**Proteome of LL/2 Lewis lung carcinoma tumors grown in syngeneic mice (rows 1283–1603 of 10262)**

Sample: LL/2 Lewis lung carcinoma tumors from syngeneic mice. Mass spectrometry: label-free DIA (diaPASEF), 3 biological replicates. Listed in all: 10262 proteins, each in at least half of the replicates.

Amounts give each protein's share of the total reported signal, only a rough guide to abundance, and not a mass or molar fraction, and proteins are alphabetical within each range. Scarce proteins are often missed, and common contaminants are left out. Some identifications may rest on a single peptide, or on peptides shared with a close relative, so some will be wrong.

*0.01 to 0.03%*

| gene name | protein |
| --- | --- |
| Abcd1 | ATP-binding cassette sub-family D member 1 |
| Abhd16a | Phosphatidylserine lipase ABHD16A |
| Acad8 | Isobutyryl-CoA dehydrogenase, mitochondrial |
| Acadvl | Very long-chain specific acyl-CoA dehydrogenase, mitochondrial |
| Acin1 | Apoptotic chromatin condensation inducer in the nucleus |
| Acsl1 | Long-chain-fatty-acid--CoA ligase 1 |
| Acsl3 | Fatty acid CoA ligase Acsl3 |
| Actbl2 | Beta-actin-like protein 2 |
| Adam10 | Disintegrin and metalloproteinase domain-containing protein 10 |
| Adar | Double-stranded RNA-specific adenosine deaminase |
| Ag2 | Uncharacterized protein C11orf96 homolog |
| Agpat1 | 1-acyl-sn-glycerol-3-phosphate acyltransferase alpha |
| Aldh1a2 | Retinal dehydrogenase 2 |
| Ank1 | Ankyrin-1 |
| Apoe | Apolipoprotein E |
| Arf4 | ADP-ribosylation factor 4 |
| Arg1 | Arginase-1 |
| Arglu1 | Arginine and glutamate-rich protein 1 |
| Arhgef2 | Rho guanine nucleotide exchange factor 2 |
| Arl8b | ADP-ribosylation factor-like protein 8B |
| Armc10 | Armadillo repeat-containing protein 10 |
| Asns | Asparagine synthetase [glutamine-hydrolyzing] |
| Atl3 | Atlastin-3 |
| Atox1 | Copper transport protein ATOX1 |
| Atpaf1 | ATP synthase mitochondrial F1 complex assembly factor 1 |
| Bcas2 | Pre-mRNA-splicing factor SPF27 |
| Blvra | Biliverdin reductase A |
| Bnip1 | Vesicle transport protein SEC20 |
| Ca2 | Carbonic anhydrase 2 |
| Camk2b | Calcium/calmodulin-dependent protein kinase type II subunit beta |
| Camk2d | Calcium/calmodulin-dependent protein kinase type II subunit delta |
| Camp | Cathelicidin antimicrobial peptide |
| Cap2 | Adenylyl cyclase-associated protein 2 |
| Card9 | Caspase recruitment domain-containing protein 9 |
| Cavin3 | Caveolae-associated protein 3 |
| Cbr2 | Carbonyl reductase [NADPH] 2 |
| Ccar1 | Cell division cycle and apoptosis regulator protein 1 |
| Ccdc159 | Coiled-coil domain-containing protein 159 |
| Ccdc47 | PAT complex subunit CCDC47 |
| Cd47 | Leukocyte surface antigen CD47 |
| Cd63 | CD63 antigen |
| Cdipt | CDP-diacylglycerol--inositol 3-phosphatidyltransferase |
| Cebpz | CCAAT/enhancer-binding protein zeta |
| Cisd2 | CDGSH iron-sulfur domain-containing protein 2 |
| Ckap4 | Cytoskeleton-associated protein 4 |
| Clec10a | C-type lectin domain family 10 member A |
| Clpp | ATP-dependent Clp protease proteolytic subunit, mitochondrial |
| Clpx | ATP-dependent clpX-like chaperone, mitochondrial |
| Cltb | Clathrin light chain B |
| Cmpk1 | UMP-CMP kinase |
| Cnn2 | Calponin-2 |
| Comt | Catechol O-methyltransferase |
| Copg1 | Coatomer subunit gamma-1 |
| Cox6c | Cytochrome c oxidase subunit 6C |
| Cox7b | Cytochrome c oxidase subunit 7B, mitochondrial |
| Cpne8 | Copine-8 |
| Cpt1a | Carnitine O-palmitoyltransferase 1, liver isoform |
| Crat | Carnitine O-acetyltransferase |
| Csde1 | Cold shock domain-containing protein E1 |
| Csk | Tyrosine-protein kinase CSK |
| Ctps2 | CTP synthase 2 |
| Cyfip1 | Cytoplasmic FMR1-interacting protein 1 |
| Cyrib | CYFIP-related Rac1 interactor B |
| Dcps | m7GpppX diphosphatase |
| Dctn2 | Dynactin subunit 2 |
| Ddx1 | ATP-dependent RNA helicase DDX1 |
| Ddx19a | ATP-dependent RNA helicase DDX19A |
| Ddx42 | ATP-dependent RNA helicase DDX42 |
| Ddx46 | Probable ATP-dependent RNA helicase DDX46 |
| Dek | Protein DEK |
| Dhcr7 | 7-dehydrocholesterol reductase |
| Dhrs7b | Dehydrogenase/reductase SDR family member 7B |
| Dnaja3 | DnaJ homolog subfamily A member 3, mitochondrial |
| Dnajb1 | DnaJ homolog subfamily B member 1 |
| Dnajc11 | DnaJ homolog subfamily C member 11 |
| Dnajc3 | DnaJ homolog subfamily C member 3 |
| Dnm1l | Dynamin-1-like protein |
| Dnmt1 | DNA (cytosine-5)-methyltransferase 1 |
| Dpp3 | Dipeptidyl peptidase 3 |
| Dpp7 | Dipeptidyl peptidase 2 |
| Ebp | 3-beta-hydroxysteroid-Delta(8),Delta(7)-isomerase |
| Ecpas | Proteasome adapter and scaffold protein ECM29 |
| Edc4 | Enhancer of mRNA-decapping protein 4 |
| Eif2a | Eukaryotic translation initiation factor 2A |
| Eif3j2 | Eukaryotic translation initiation factor 3 subunit J-B |
| Eif3k | Eukaryotic translation initiation factor 3 subunit K |
| Eif3m | Eukaryotic translation initiation factor 3 subunit M |
| Emc2 | ER membrane protein complex subunit 2 |
| Emc7 | Endoplasmic reticulum membrane protein complex subunit 7 |
| Entpd1 | Ectonucleoside triphosphate diphosphohydrolase 1 |
| Ephx1 | Epoxide hydrolase 1 |
| Ero1a | ERO1-like protein alpha |
| Esyt2 | Extended synaptotagmin-2 |
| Fabp5 | Fatty acid-binding protein 5 |
| Fam162a | Protein FAM162A |
| Fcgr1 | High affinity immunoglobulin gamma Fc receptor I |
| Fdxr | NADPH:adrenodoxin oxidoreductase, mitochondrial |
| Fermt3 | Fermitin family homolog 3 |
| Fgg | Fibrinogen gamma chain |
| Fhl3 | Four and a half LIM domains protein 3 |
| Fkbp9 | Peptidyl-prolyl cis-trans isomerase FKBP9 |
| Flii | Protein flightless-1 homolog |
| Flot1 | Flotillin-1 |
| Fxr2 | RNA-binding protein FXR2 |
| Gbp2 | Guanylate-binding protein 2 |
| Gfm1 | Elongation factor G, mitochondrial |
| Glrx5 | Glutaredoxin-related protein 5, mitochondrial |
| Gls | Glutaminase kidney isoform, mitochondrial |
| Glul | Glutamine synthetase |
| Gna11 | Guanine nucleotide-binding protein subunit alpha-11 |
| Gnaq | Guanine nucleotide-binding protein G(q) subunit alpha |
| Gnpda1 | Glucosamine-6-phosphate deaminase 1 |
| Gps1 | COP9 signalosome complex subunit 1 |
| Grin3b | Glutamate receptor ionotropic, NMDA 3B |
| Gstm1 | Glutathione S-transferase Mu 1 |
| Gtpbp1 | GTP-binding protein 1 |
| H1-0 | Histone H1.0 |
| Has1 | Hyaluronan synthase 1 |
| Hcfc1 | Host cell factor 1 |
| Hcls1 | Hematopoietic lineage cell-specific protein |
| Hgsnat | Heparan-alpha-glucosaminide N-acetyltransferase |
| Hp1bp3 | Heterochromatin protein 1-binding protein 3 |
| Hpcal1 | Hippocalcin-like protein 1 |
| Hsdl1 | Inactive hydroxysteroid dehydrogenase-like protein 1 |
| Hspa14 | Heat shock 70 kDa protein 14 |
| Iap | IgE-binding protein |
| Ifi204 | Interferon-activable protein 204 |
| Ifi35 | Interferon-induced 35 kDa protein homolog |
| Ighm | Immunoglobulin heavy constant mu |
| Imp4 | U3 small nucleolar ribonucleoprotein protein IMP4 |
| Itgav | Integrin alpha-V |
| Itpr3 | Inositol 1,4,5-trisphosphate-gated calcium channel ITPR3 |
| Kif2a | Kinesin-like protein KIF2A |
| Kifc1 | Kinesin-like protein KIFC1 |
| Kpna6 | Importin subunit alpha-7 |
| L2hgdh | L-2-hydroxyglutarate dehydrogenase, mitochondrial |
| Lamp2 | Lysosome-associated membrane glycoprotein 2 |
| Lamtor1 | Ragulator complex protein LAMTOR1 |
| Lamtor3 | Ragulator complex protein LAMTOR3 |
| Lclat1 | Lysocardiolipin acyltransferase 1 |
| Lgals9 | Galectin-9 |
| Lpcat2 | Lysophosphatidylcholine acyltransferase 2 |
| Lrrc47 | Leucine-rich repeat-containing protein 47 |
| Lsm8 | U6 snRNA-associated Sm-like protein LSm8 |
| Lss | Lanosterol synthase |
| Ly6e | Lymphocyte antigen 6E |
| Lypla1 | Acyl-protein thioesterase 1 |
| M6pr | Cation-dependent mannose-6-phosphate receptor |
| Man2b1 | Lysosomal alpha-mannosidase |
| Map4 | Microtubule-associated protein 4 |
| Mapre1 | Microtubule-associated protein RP/EB family member 1 |
| Mars1 | Methionine--tRNA ligase, cytoplasmic |
| Mbnl1 | Muscleblind-like protein 1 |
| Mcu | Calcium uniporter protein, mitochondrial |
| Mecr | Enoyl-[acyl-carrier-protein] reductase, mitochondrial |
| Mfsd10 | Major facilitator superfamily domain-containing protein 10 |
| Mia3 | Transport and Golgi organization protein 1 homolog |
| Mmut | Methylmalonyl-CoA mutase, mitochondrial |
| Mob1a | MOB kinase activator 1A |
| Mob4 | MOB-like protein phocein |
| Mpc2 | Mitochondrial pyruvate carrier 2 |
| Mpp1 | 55 kDa erythrocyte membrane protein |
| Mrpl21 | Large ribosomal subunit protein bL21m |
| Mrpl38 | Large ribosomal subunit protein mL38 |
| Mrps5 | Small ribosomal subunit protein uS5m |
| Mrps9 | Small ribosomal subunit protein uS9m |
| Msh6 | DNA mismatch repair protein Msh6 |
| Mtch1 | Mitochondrial carrier homolog 1 |
| Mtco1 | Cytochrome c oxidase subunit 1 |
| Mtnd1 | NADH-ubiquinone oxidoreductase chain 1 |
| Mydgf | Myeloid-derived growth factor |
| Myg1 | MYG1 exonuclease |
| Naa10 | N-alpha-acetyltransferase 10 |
| Naa50 | N-alpha-acetyltransferase 50 |
| Naga | Alpha-N-acetylgalactosaminidase |
| Nasp | Nuclear autoantigenic sperm protein |
| Ncln | BOS complex subunit NCLN |
| Ncoa5 | Nuclear receptor coactivator 5 |
| Ndrg1 | Protein NDRG1 |
| Ndufa7 | NADH dehydrogenase [ubiquinone] 1 alpha subcomplex subunit 7 |
| Ndufab1 | Acyl carrier protein, mitochondrial |
| Ndufb11 | NADH dehydrogenase [ubiquinone] 1 beta subcomplex subunit 11, mitochondrial |
| Ndufb2 | NADH dehydrogenase [ubiquinone] 1 beta subcomplex subunit 2, mitochondrial |
| Ndufb4 | NADH dehydrogenase [ubiquinone] 1 beta subcomplex subunit 4 |
| Ndufb8 | NADH dehydrogenase [ubiquinone] 1 beta subcomplex subunit 8, mitochondrial |
| Ndufb9 | NADH dehydrogenase [ubiquinone] 1 beta subcomplex subunit 9 |
| Ndufs4 | NADH dehydrogenase [ubiquinone] iron-sulfur protein 4, mitochondrial |
| Ndufs7 | NADH dehydrogenase [ubiquinone] iron-sulfur protein 7, mitochondrial |
| Nedd4l | E3 ubiquitin-protein ligase NEDD4-like |
| Nherf1 | Na(+)/H(+) exchange regulatory cofactor NHE-RF1 |
| Nhp2 | H/ACA ribonucleoprotein complex subunit 2 |
| Nifk | MKI67 FHA domain-interacting nucleolar phosphoprotein |
| Nipsnap2 | Protein NipSnap homolog 2 |
| Nktr | NK-tumor recognition protein |
| Nmes1 | Normal mucosa of esophagus-specific gene 1 protein |
| Nolc1 | Nucleolar and coiled-body phosphoprotein 1 |
| Numa1 | Nuclear mitotic apparatus protein 1 |
| Nup155 | Nuclear pore complex protein Nup155 |
| Nup35 | Nucleoporin NUP35 |
| Nup43 | Nucleoporin Nup43 |
| Nup98 | Nuclear pore complex protein Nup98-Nup96 |
| Ociad1 | OCIA domain-containing protein 1 |
| Oxsr1 | Serine/threonine-protein kinase OSR1 |
| P2rx4 | P2X purinoceptor 4 |
| Pbdc1 | Protein PBDC1 |
| Pc | Pyruvate carboxylase, mitochondrial |
| Pcca | Propionyl-CoA carboxylase alpha chain, mitochondrial |
| Pck2 | Phosphoenolpyruvate carboxykinase [GTP], mitochondrial |
| Pcolce | Procollagen C-endopeptidase enhancer 1 |
| Pds5a | Sister chromatid cohesion protein PDS5 homolog A |
| Pds5b | Sister chromatid cohesion protein PDS5 homolog B |
| Pex11b | Peroxisomal membrane protein 11B |
| Pfdn6 | Prefoldin subunit 6 |
| Phf5a | PHD finger-like domain-containing protein 5A |
| Pigk | GPI-anchor transamidase |
| Pitpnm1 | Membrane-associated phosphatidylinositol transfer protein 1 |
| Plin3 | Perilipin-3 |
| Pls3 | Plastin-3 |
| Polr2a | DNA-directed RNA polymerase II subunit RPB1 |
| Ppm1a | Protein phosphatase 1A |
| Ppp1r7 | Protein phosphatase 1 regulatory subunit 7 |
| Ppp3ca | Protein phosphatase 3 catalytic subunit alpha |
| Ppt1 | Palmitoyl-protein thioesterase 1 |
| Preb | Guanine nucleotide-exchange factor SEC12 |
| Prkar1a | cAMP-dependent protein kinase type I-alpha regulatory subunit |
| Prpf38a | Pre-mRNA-splicing factor 38A |
| Prpf4 | U4/U6 small nuclear ribonucleoprotein Prp4 |
| Prpf40a | Pre-mRNA-processing factor 40 homolog A |
| Prpf6 | Pre-mRNA-processing factor 6 |
| Psat1 | Phosphoserine aminotransferase |
| Psma2 | Proteasome subunit alpha type-2 |
| Psmb10 | Proteasome subunit beta type-10 |
| Psmd14 | 26S proteasome non-ATPase regulatory subunit 14 |
| Psmd2 | 26S proteasome non-ATPase regulatory subunit 2 |
| Ptges | Prostaglandin E synthase |
| Ptpn6 | Tyrosine-protein phosphatase non-receptor type 6 |
| Ptprd | Receptor-type tyrosine-protein phosphatase delta |
| Ptrh2 | Peptidyl-tRNA hydrolase 2, mitochondrial |
| Pum2 | Pumilio homolog 2 |
| Pxdn | Peroxidasin homolog |
| Pygm | Glycogen phosphorylase, muscle form |
| Rab11fip1 | Rab11 family-interacting protein 1 |
| Rab43 | Ras-related protein Rab-43 |
| Rab5b | Ras-related protein Rab-5B |
| Rac2 | Ras-related C3 botulinum toxin substrate 2 |
| Rae1 | mRNA export factor |
| Rala | Ras-related protein Ral-A |
| Ranbp2 | E3 SUMO-protein ligase RanBP2 |
| Rap1gds1 | Rap1 GTPase-GDP dissociation stimulator 1 |
| Rbbp9 | Serine hydrolase RBBP9 |
| Rbm14 | RNA-binding protein 14 |
| Rbm28 | RNA-binding protein 28 |
| Rhot1 | Mitochondrial Rho GTPase 1 |
| Rpf2 | Ribosome production factor 2 homolog |
| Rpl38 | Large ribosomal subunit protein eL38 |
| Rrs1 | Ribosome biogenesis regulatory protein homolog |
| Rsu1 | Ras suppressor protein 1 |
| Sdr39u1 | Epimerase family protein SDR39U1 |
| Selenof | Selenoprotein F |
| Selenot | Thioredoxin reductase-like selenoprotein T |
| Sema4c | Semaphorin-4C |
| Septin2 | Septin-2 |
| Serpina3k | Serine protease inhibitor A3K |
| Sf1 | Splicing factor 1 |
| Sf3a2 | Splicing factor 3A subunit 2 |
| Sgta | Small glutamine-rich tetratricopeptide repeat-containing protein alpha |
| Sh3gl1 | Endophilin-A2 |
| Slc25a17 | Peroxisomal membrane protein PMP34 |
| Slc29a1 | Equilibrative nucleoside transporter 1 |
| Smarca4 | SWI/SNF-related matrix-associated actin-dependent regulator of chromatin subfamily A member 4 |
| Smarcc1 | SWI/SNF complex subunit SMARCC1 |
| Smc3 | Structural maintenance of chromosomes protein 3 |
| Smchd1 | Structural maintenance of chromosomes flexible hinge domain-containing protein 1 |
| Smu1 | WD40 repeat-containing protein SMU1 |
| Smurf1 | E3 ubiquitin-protein ligase SMURF1 |
| Snap23 | Synaptosomal-associated protein 23 |
| Snrpb2 | U2 small nuclear ribonucleoprotein B'' |
| Snrpc | U1 small nuclear ribonucleoprotein C |
| Sntb2 | Beta-2-syntrophin |
| Snx1 | Sorting nexin-1 |
| Snx12 | Sorting nexin-12 |
| Snx15 | Sorting nexin-15 |
| Spcs1 | Signal peptidase complex subunit 1 |
| Spta1 | Spectrin alpha chain, erythrocytic 1 |
| Sptlc1 | Serine palmitoyltransferase 1 |
| Sqstm1 | Sequestosome-1 |
| Srp54 | Signal recognition particle subunit SRP54 |
| Srp68 | Signal recognition particle subunit SRP68 |
| Srp9 | Signal recognition particle 9 kDa protein |
| Ssrp1 | FACT complex subunit SSRP1 |
| Stom | Stomatin |
| Stoml3 | Stomatin-like protein 3 |
| Stx7 | Syntaxin-7 |
| Sugt1 | Protein SGT1 homolog |
| Supt16h | FACT complex subunit SPT16 |
| Tgm2 | Protein-glutamine gamma-glutamyltransferase 2 |
| Thoc1 | THO complex subunit 1 |
| Thoc2 | THO complex subunit 2 |
| Thop1 | Thimet oligopeptidase |
| Tmem214 | Transmembrane protein 214 |
| Tpd52 | Tumor protein D52 |
| Tpd52l2 | Tumor protein D54 |
| Tra2b | Transformer-2 protein homolog beta |
| Tspo | Translocator protein |
| Ttc4 | Tetratricopeptide repeat protein 4 |
| Tuba4a | Tubulin alpha-4A chain |
| Tubal3 | Tubulin alpha chain-like 3 |
| Txnl1 | Thioredoxin-like protein 1 |
| U2af1l4 | Splicing factor U2AF 26 kDa subunit |
| U2surp | U2 snRNP-associated SURP motif-containing protein |
| Ubr4 | E3 ubiquitin-protein ligase UBR4 |
| Uchl5 | Ubiquitin carboxyl-terminal hydrolase isozyme L5 |
| Upf1 | Regulator of nonsense transcripts 1 |
| Utp15 | U3 small nucleolar RNA-associated protein 15 homolog |
| Utp6 | U3 small nucleolar RNA-associated protein 6 homolog |
| Vbp1 | Prefoldin subunit 3 |
| Vta1 | Vacuolar protein sorting-associated protein VTA1 homolog |
| Vti1b | Vesicle transport through interaction with t-SNAREs homolog 1B |
| Wdr3 | WD repeat-containing protein 3 |
| Wdr46 | WD repeat-containing protein 46 |
| Xpo5 | Exportin-5 |